## Protein abundance in immortalised human control fibroblasts (1 to 217 of 7602)

Skin-derived fibroblasts from a healthy donor were immortalised and grown in culture. They serve as the comparison line for fibroblasts from patients with complex IV deficiency caused by mutations in COX6B1.

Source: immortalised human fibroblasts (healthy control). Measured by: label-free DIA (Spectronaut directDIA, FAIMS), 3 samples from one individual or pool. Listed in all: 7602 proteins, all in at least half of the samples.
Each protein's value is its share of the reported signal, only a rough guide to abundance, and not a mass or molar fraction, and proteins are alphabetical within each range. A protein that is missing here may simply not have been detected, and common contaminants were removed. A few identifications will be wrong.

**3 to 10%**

- ACTB
- H4C1
- VIM

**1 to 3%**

- EEF1A1
- H2AC6
- H2BC11

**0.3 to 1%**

- ACTN1
- ANXA2
- ATP5F1A
- GAPDH
- H1-4
- H1-5
- H2BC13
- HNRNPA1
- HNRNPA2B1
- HSP90AB1
- HSP90B1
- HSPA1A/HSPA1B
- HSPA5
- HSPA8
- HSPE1
- LGALS1
- LMNA
- NCL
- NPM1
- PDIA3
- PKM
- PPIA
- PPIB
- SLC25A5
- TPM4
- TUBA1B
- TUBB4B
- YWHAB

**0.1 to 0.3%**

- ACTN4
- AHNAK
- ALDOA
- ANXA5
- ATP5F1B
- CALR
- CALU
- CANX
- CAV1
- CAVIN1
- CCT8
- CFL1
- CKAP4
- CLTC
- COL1A1
- CTSB
- CYB5R3
- DDOST
- DDX21
- DDX39B
- DDX3X
- DDX5
- DHX9
- EEF1G
- EEF2
- EIF4A1
- FAU
- FLNA
- FN1
- FUS
- GANAB
- GOT2
- H1-0
- H2AZ1
- H3C15
- HLA-A
- HNRNPA3
- HNRNPC
- HNRNPDL
- HNRNPH1
- HNRNPK
- HNRNPL
- HNRNPM
- HNRNPU
- HSP90AA1
- HSPA9
- HSPD1
- ITGB1
- LDHA
- LDHB
- LMNB1
- LRRC59
- MACROH2A1
- MDH2
- MSN
- MYH9
- MYL12B/MYL12A
- MYL6
- NONO
- P4HB
- PABPC1
- PDIA4
- PDIA6
- PFN1
- PHB1
- PHB2
- PLEC
- PRDX1
- PRKCSH
- PTBP1
- RAB11B
- RAB7A
- RACK1
- RAN
- RAP1B
- RDX
- RPL10A
- RPL11
- RPL12
- RPL13
- RPL23
- RPL24
- RPL27
- RPL27A
- RPL30
- RPL36
- RPL4
- RPL6
- RPL7
- RPL7A
- RPL8
- RPLP2
- RPN1
- RPN2
- RPS11
- RPS13
- RPS16
- RPS17
- RPS18
- RPS19
- RPS20
- RPS21
- RPS25
- RPS27A
- RPS3
- RPS3A
- RPS4X
- RPS9
- RPSA
- RTN4
- SERPINH1
- SFPQ
- SHMT2
- SLC25A3
- SNRPD3
- SRSF1
- SRSF3
- SRSF6
- SRSF7
- SYNCRIP
- TPI1
- TPM1
- TPM3
- TUBB
- TUFM
- TXNDC5
- VCP
- VDAC1
- VDAC2
- YWHAE
- YWHAZ

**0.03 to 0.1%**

- CALD1
- CAVIN3
- CCT2
- CCT3
- CTSD
- DEK
- EEF1D
- EIF5A
- ERH
- ERP29
- FBL
- FLNC
- GNB2
- HNRNPR
- HSPB1
- ILF2
- KHSRP
- KPNA2
- LAMP1
- LMNB2
- MYH10
- PCBP2
- PPP1CA
- PRDX3
- PRDX6
- PRPF19
- RAB5C
- RBBP4
- RCN1
- RPL10
- RPL14
- RPL15
- RPL22
- RPLP0
- RPS10
- RPS12
- RPS14
- RPS15A
- RPS2
- RPS5
- RPS6
- RPS8
- SEC61B
- SNRPB
- SNRPD1
- SNRPD2
- SNRPE
- SSR4
- TCP1
- TMPO
- U2AF2
- XRCC5

Vimentin, cytoplasmic actin, galectin-1 and tropomyosin-4 rank near the top, and fibronectin is also abundant, as expected for mesenchymal cells. ER folding enzymes such as PPIB, P4HB, PDIA3 and calumenin are also abundant, as in cells that secrete extracellular matrix. The three replicates are repeats from one donor's cells, so they do not capture variation between individuals.